MRPL41 (Large ribosomal subunit protein mL41), Homo sapiens (entries 1 to 221 of 665)

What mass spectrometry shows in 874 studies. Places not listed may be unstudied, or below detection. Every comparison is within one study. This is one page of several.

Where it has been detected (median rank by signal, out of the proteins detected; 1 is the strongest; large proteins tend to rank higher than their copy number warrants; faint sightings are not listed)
* NCI-H660 cells | no. 740 of 9500 (1 study)
* PEO1 cells | no. 690 of 6300 (1 study)
* OV231 cells | no. 850 of 7200 (1 study)
* VL-17A cells | no. 810 of 6100 (1 study)
* KM12 cells | no. 900 of 6700 (1 study)
* A431 cells | no. 940 of 6200 (4 studies, 650 to 2500)
* OVSAHO cells | no. 900 of 5000 (1 study)
* LNCaP cells | no. 1000 of 6100 (6 studies, 450 to 1400)
* double-positive cells | no. 1000 of 5800 (1 study)
* induced hepatocytes | no. 1100 of 5900 (1 study)
* neural progenitor cells | no. 1200 of 7300 (3 studies, 1000 to 1900)
* glioblastoma primary cells | no. 790 of 3200 (1 study)
* neurons | no. 1100 of 5800 (1 study)
* prostate cancer cells | no. 1200 of 7100 (3 studies, 450 to 1800)
* ES-2 cells | no. 1000 of 4800 (1 study)
* MDA-MB-415 cells | no. 970 of 4000 (1 study)
* Flp-In T-REx 293 cells | no. 1400 of 8300 (1 study)
* occipital artery | no. 1000 of 4200 (1 study)
* stem cell-derived islets | no. 1100 of 4700 (1 study)
* JHOC-5 cells | no. 1300 of 6900 (2 studies, 1000 to 1600)
* A2780 cells | no. 1200 of 6100 (4 studies, 930 to 2000)
* jejunal enterocytes | no. 1300 of 6200 (1 study)
* diffuse intrinsic pontine glioma cells | no. 930 of 3300 (1 study)
* SK-N-BE(2)-C cells | no. 1100 of 4700 (1 study)
* KURAMOCHI cells | no. 1200 of 5100 (1 study)
* telencephalic organoids | no. 1300 of 5900 (1 study)
* NIH:OVCAR-3 cells | no. 1200 of 4900 (1 study)
* IGROV1 cells | no. 1200 of 5200 (1 study)
* H1299 cells | no. 1500 of 7300 (3 studies, 1300 to 2300)
* HSC-6 cells | no. 1000 of 3200 (1 study)
* colon goblet cells | no. 1400 of 6800 (1 study)
* H441 cells | no. 1600 of 7700 (2 studies, 1500 to 1600)
* HMC3 cells | no. 1600 of 8100 (2 studies, 1100 to 2100)
* skin tumor | no. 1400 of 6500 (1 study)
* QBI-293 cells | no. 1500 of 7000 (1 study)
* HCC1937 cells | no. 1200 of 4100 (1 study)
* SCC-25 cells | no. 1000 of 3300 (1 study)
* CD4+ T cells | no. 1600 of 7700 (2 studies, 1300 to 1900)
* SK-OV-3 cells | no. 1000 of 3300 (4 studies, 440 to 2400)
* OVCAR-3 cells | no. 1700 of 8700 (2 studies, 1100 to 2300)
* MEG-01 cells | no. 1600 of 7300 (2 studies, 1500 to 1700)
* colon organoids | no. 1600 of 7500 (1 study)
* TT cells | no. 1700 of 8100 (1 study)
* iPSC-derived endothelial cells | no. 1500 of 6700 (1 study)
* KYSE-270 cells | no. 1700 of 8300 (1 study)
* ChiPS4 cells | no. 1200 of 3900 (1 study)
* KM12C cells | no. 1500 of 6800 (1 study)
* VCaP cells | no. 1500 of 6300 (2 studies, 1400 to 1600)
* pancreatic cancer cells | no. 1500 of 6300 (3 studies, 1400 to 3900)
* MCF10A cells | no. 1600 of 6300 (7 studies, 1300 to 2100)
* HepAD38 cells | no. 1300 of 4400 (1 study)
* pancreatic islets | no. 1600 of 6900 (1 study)
* HMy2.C1R cells | no. 1700 of 7700 (1 study)
* CaOV3 cells | no. 1400 of 5000 (1 study)
* rectal cancer | no. 1300 of 4000 (1 study)
* N/TERT-1 keratinocytes | no. 1700 of 6900 (1 study)
* coronary artery endothelial cells | no. 1400 of 4800 (2 studies, 1200 to 1600)
* OV81.2 cells | no. 1700 of 7200 (1 study)
* jejunal enteroids | no. 1700 of 6700 (1 study)
* RC-K8 cells | no. 1800 of 7800 (1 study)
* NCI-H929 cells | no. 1900 of 8500 (1 study)
* teratoma | no. 1200 of 3400 (1 study)
* EA.hy926 cells | no. 1800 of 7900 (2 studies, 1400 to 2300)
* skin fibroblasts | no. 1600 of 5700 (3 studies, 1100 to 1900)
* myocardium | no. 1600 of 6000 (1 study)
* BeWo b30 cells | no. 1300 of 4000 (1 study)
* germinal vesicle oocytes | no. 1600 of 6000 (1 study)
* SU.86.86 cells | no. 1900 of 7900 (1 study)
* jejunal mucosa | no. 1700 of 6400 (1 study)
* pancreatic cancer cell lines | no. 1300 of 3500 (1 study)
* NCI-H23 cells | no. 1700 of 6100 (2 studies, 990 to 2300)
* BLM cells | no. 1900 of 7700 (1 study)
* RD cells | no. 1900 of 7700 (2 studies, 1700 to 2100)
* aortic endothelial cells | no. 2000 of 8600 (1 study)
* BE(2)-C cells | no. 1600 of 5400 (2 studies, 830 to 2300)
* 22Rv1 cells | no. 1600 of 5100 (8 studies, middle half 990 to 2300)
* LUHMES cells | no. 1500 of 4700 (2 studies, 1400 to 1600)
* transplanted colon organoids | no. 1500 of 4700 (1 study)
* mobilized peripheral blood CD34+ cells | no. 2000 of 8300 (1 study)
* lung endothelial cells | no. 2000 of 8500 (1 study)
* valve interstitial cells | no. 1900 of 7600 (1 study)
* leukemic stem/progenitor cells | no. 2000 of 7800 (1 study)
* iPSC-derived astrocytes | no. 1800 of 6800 (4 studies, 960 to 3500)
* SW1463 cells | no. 2100 of 8600 (1 study)
* U-87 MG cells | no. 2000 of 7900 (2 studies, 1100 to 2800)
* kidney endothelial cells | no. 2100 of 8500 (1 study)
* bile duct | no. 1500 of 4600 (1 study)
* HT-29 cells | no. 2000 of 7500 (5 studies, 740 to 3000)
* temporal artery | no. 1500 of 4200 (1 study)
* NCI-H292 cells | no. 1000 of 2000 (1 study)
* glioma stem cells | no. 2100 of 8500 (2 studies, 1600 to 2600)
* PSN1 cells | no. 2100 of 8900 (1 study)
* embryonic stem cells | no. 1900 of 7100 (6 studies, 1400 to 4700)
* HEK293 Flp-In cells | no. 2100 of 8400 (1 study)
* Huh1 cells | no. 1700 of 5900 (2 studies, 980 to 2500)
* NUGC-4 cells | no. 1100 of 2300 (1 study)
* SK-MEL-147 cells | no. 2000 of 8000 (1 study)
* induced pluripotent stem cells | no. 2000 of 7300 (15 studies, middle half 1600 to 2300)
* HEK293A cells | no. 1500 of 4400 (1 study)
* MV4-11 cells | no. 1900 of 6700 (5 studies, 1200 to 3300)
* MM.1S cells | no. 1800 of 5600 (8 studies, middle half 1300 to 2300)
* CuFi-5 cells | no. 1400 of 3700 (1 study)
* MEL202 R625G-DEG cells | no. 2100 of 7900 (1 study)
* skin organoid epidermis | no. 2000 of 7100 (1 study)
* kidney tubules | no. 1700 of 5000 (1 study)
* brain endothelial cells | no. 2200 of 8500 (1 study)
* Flp-In 293 cells | no. 2100 of 7700 (1 study)
* iPSC-derived dopaminergic neurons | no. 2300 of 8800 (1 study)
* MelJuSo cells | no. 1700 of 5000 (2 studies, 1300 to 2200)
* KM12SM cells | no. 2000 of 6700 (1 study)
* MCF-7 cells | no. 1900 of 5900 (23 studies, middle half 1400 to 2600)
* SK-MEL-2 cells | no. 2000 of 6600 (1 study)
* T-REx-293 cells | no. 2100 of 7100 (2 studies, 1500 to 2600)
* dermal microvascular endothelial cells | no. 2000 of 6700 (2 studies, 1400 to 2600)
* exocrine pancreas | no. 1900 of 5800 (2 studies, 1500 to 2200)
* colon cancer cells | no. 1900 of 6100 (1 study)
* HEK293T cells | no. 1900 of 5800 (33 studies, middle half 1600 to 2500)
* glioblastoma stem cells | no. 1400 of 2900 (2 studies, 950 to 1800)
* NCI-H1975 cells | no. 2200 of 7900 (1 study)
* HepG2 cells | no. 2000 of 6000 (20 studies, middle half 1600 to 2400)
* RH36 cells | no. 1700 of 4300 (1 study)
* T24 cells | no. 1900 of 5700 (3 studies, 1800 to 2300)
* medulloblastoma tumor | no. 2300 of 8300 (1 study)
* HD-MB03 cells | no. 1700 of 4300 (2 studies)
* iPSC-derived cardiomyocytes | no. 1700 of 4600 (6 studies, 1000 to 2500)
* cardiac endothelial cells | no. 2400 of 8400 (1 study)
* SaOS-2 cells | no. 1900 of 5400 (2 studies, 1300 to 2500)
* HEK293 cells | no. 2100 of 6400 (41 studies, middle half 1600 to 2400)
* MO3.13 cells | no. 1200 of 2200 (2 studies, 800 to 1600)
* SK-N-SH cells | no. 1500 of 3300 (1 study)
* NCI-H2030 cells | no. 1900 of 5600 (2 studies, 1800 to 2100)
* liver endothelial cells | no. 2400 of 8400 (1 study)
* heart | no. 1700 of 4200 (3 studies, 1500 to 2300)
* SK-BR-3 cells | no. 1800 of 4500 (2 studies, 1000 to 2500)
* differentiated neurons | no. 1500 of 3200 (1 study)
* A549-hACE2 cells (Homo sapiens with Severe acute respiratory syndrome coronavirus 2) | no. 2100 of 6700 (1 study)
* MUTZ-3 cells | no. 1700 of 4200 (1 study)
* H4 cells | no. 1900 of 5100 (1 study)
* Calu-3 cells | no. 2300 of 7400 (2 studies, 2100 to 2500)
* A549-hACE2 cells | no. 2200 of 6700 (1 study)
* H460 cells | no. 1800 of 4800 (2 studies, 1500 to 2200)
* SCaBER cells | no. 2000 of 5400 (1 study)
* iPSC-derived midbrain dopaminergic neurons | no. 2200 of 6800 (2 studies, 1200 to 3200)
* soleus muscle | no. 1800 of 4700 (2 studies, 1600 to 2100)
* Panc-1 cells | no. 2200 of 6600 (5 studies, 1100 to 3300)
* fibroblasts | no. 2100 of 6000 (4 studies, 1300 to 3800)
* proximal tubular epithelial cells | no. 2200 of 6400 (1 study)
* MFM223 and MDA-MB-231 cells | no. 2300 of 6900 (1 study)
* lung adenocarcinoma cells | no. 2300 of 7100 (2 studies, 1000 to 3500)
* iPSC-derived neurons | no. 2300 of 6900 (5 studies, 1500 to 2400)
* Ewing sarcoma xenograft tumors (Homo sapiens with Mus musculus) | no. 2000 of 5600 (1 study)
* LS174T cells | no. 1900 of 4700 (2 studies, 1800 to 1900)
* Huh7 cells | no. 2300 of 7300 (10 studies, middle half 2000 to 2700)
* HaCaT cells | no. 2300 of 7100 (4 studies, 850 to 3100)
* IMR-90 cells | no. 2400 of 7500 (1 study)
* induced neurons | no. 2400 of 7600 (3 studies, 1300 to 4900)
* kidney tubulointerstitium | no. 2300 of 6800 (1 study)
* HMEC-1 cells | no. 1600 of 3300 (1 study)
* hESC-derived organoids | no. 2300 of 7200 (1 study)
* oocytes | no. 1200 of 1900 (1 study)
* RPMI-8226 cells | no. 1900 of 4900 (3 studies, 790 to 2300)
* MKN45 cells | no. 1400 of 2400 (1 study)
* blood outgrowth endothelial cells | no. 2500 of 8300 (1 study)
* 143B cells | no. 1900 of 4500 (1 study)
* K562 cells | no. 2200 of 5900 (21 studies, middle half 1900 to 2800)
* MIA PaCa-2 cells | no. 2200 of 6100 (9 studies, middle half 1800 to 2700)
* amniotic fluid cells | no. 1500 of 2700 (1 study)
* SH-SY5Y cells | no. 2500 of 7500 (11 studies, middle half 1900 to 2700)
* DLD-1 cells | no. 2300 of 6600 (5 studies, 1400 to 3000)
* SW480 cells | no. 2400 of 6900 (7 studies, 1200 to 3200)
* pancreatic ductal adenocarcinoma xenograft (Homo sapiens with Mus musculus) | no. 1500 of 2800 (1 study)
* colorectal adenoma | no. 2000 of 5200 (2 studies, 1600 to 2500)
* BT-20 cells | no. 2200 of 6000 (2 studies, 1200 to 3200)
* RKO cells | no. 2300 of 6500 (6 studies, 1700 to 3700)
* EBC-1 cells | no. 2000 of 5000 (2 studies, 1500 to 2500)
* SK-N-SH cells (Homo sapiens with Japanese encephalitis virus) | no. 1600 of 3200 (1 study)
* lymphoma cell lines | no. 2700 of 9100 (1 study)
* 2-cell embryo | no. 2200 of 6100 (1 study)
* OE19 cells | no. 1600 of 3200 (1 study)
* colorectal tumor | no. 2300 of 6100 (3 studies, 1700 to 2600)
* SW620 cells | no. 2400 of 6700 (4 studies, 2100 to 2600)
* SGBS preadipocytes | no. 1500 of 2600 (1 study)
* HepaRG cells | no. 1400 of 2400 (1 study)
* colorectal cancer organoids | no. 2300 of 6200 (3 studies, 890 to 2300)
* trophectoderm-like cells | no. 2700 of 8600 (1 study)
* iPSC-derived macrophages | no. 2100 of 5300 (3 studies, 1700 to 2200)
* T47D cells | no. 1800 of 3800 (7 studies, 900 to 4000)
* heart left ventricle | no. 2400 of 6800 (2 studies, 1500 to 3300)
* LP-1 cells | no. 2600 of 8100 (1 study)
* esophagus | no. 2000 of 4600 (2 studies, 1900 to 2100)
* ABC-1 cells | no. 1700 of 3300 (1 study)
* neural stem cells | no. 2700 of 8400 (2 studies, 2400 to 3000)
* K029A cells | no. 2400 of 6600 (1 study)
* HPAF-II cells | no. 1300 of 1900 (1 study)
* endothelial colony forming cells | no. 2700 of 8300 (1 study)
* AML cells | no. 2300 of 5800 (4 studies, 1900 to 2700)
* C3A cells | no. 1800 of 3400 (1 study)
* DU145 cells | no. 2400 of 6200 (2 studies, 2300 to 2400)
* U2OS cells | no. 2200 of 5400 (17 studies, middle half 1900 to 2400)
* SK-N-SH cells (Homo sapiens with West Nile virus) | no. 1700 of 3200 (1 study)
* hepatocyte-like cells | no. 1700 of 3300 (1 study)
* microglia | no. 2600 of 7200 (1 study)
* astrocytes | no. 2100 of 4800 (2 studies, 1500 to 2700)
* OMM2.3 cells | no. 1700 of 3300 (1 study)
* PC-3 cells | no. 2500 of 6900 (7 studies, 1300 to 4000)
* iPS cells | no. 1900 of 3800 (4 studies, 1700 to 3500)
* CD8+ CAR-T cells | no. 2400 of 6400 (1 study)
* CD4+ CAR-T cells | no. 2200 of 5100 (1 study)
* SK-MEL-239 cells | no. 2100 of 4700 (1 study)
* EGI-1 cells | no. 2300 of 5800 (1 study)
* hematopoietic stem cells | no. 1800 of 3500 (1 study)
* Expi293F cells | no. 1800 of 3400 (1 study)
* BT12 cells | no. 1500 of 2400 (1 study)
* low-grade serous ovarian carcinoma cell lines | no. 2300 of 5500 (1 study)
* A375 cells | no. 2400 of 6000 (12 studies, middle half 2100 to 3200)
* luminal progenitor cells | no. 2400 of 5800 (1 study)
* Ramos cells | no. 2300 of 5500 (2 studies, 1500 to 3100)
* Huh7 cells (Homo sapiens with MERS coronavirus) | no. 2600 of 6900 (1 study)
* THP-1 macrophages | no. 2300 of 5200 (6 studies, 950 to 2600)
* cardiac organoids | no. 2300 of 5200 (2 studies, 1900 to 2600)
* A549 cells | no. 2500 of 6700 (22 studies, middle half 1700 to 3000)